**SAOUHSC_02891, HTH tetR-type domain-containing protein in Staphylococcus aureus [Q2FV48]**

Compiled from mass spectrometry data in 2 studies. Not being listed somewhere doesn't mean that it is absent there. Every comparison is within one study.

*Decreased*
monensin-resistant mutant 2 vs susceptible parent strain — Staphylococcus aureus USA300 JE2 strains grown in Mueller-Hinton broth — 1.6× (n=2)
monensin-resistant mutant 3 vs susceptible parent strain — Staphylococcus aureus USA300 JE2 strains grown in Mueller-Hinton broth — 1.4× (n=2)
monensin-resistant mutant 4 vs susceptible parent strain — Staphylococcus aureus USA300 JE2 strains grown in Mueller-Hinton broth — 1.4× (n=2)
3.13 µM I16 vs DMSO, stationary phase — Staphylococcus aureus NCTC 8325 cultures in stationary growth phase — quantified only in DMSO stationary (n=3)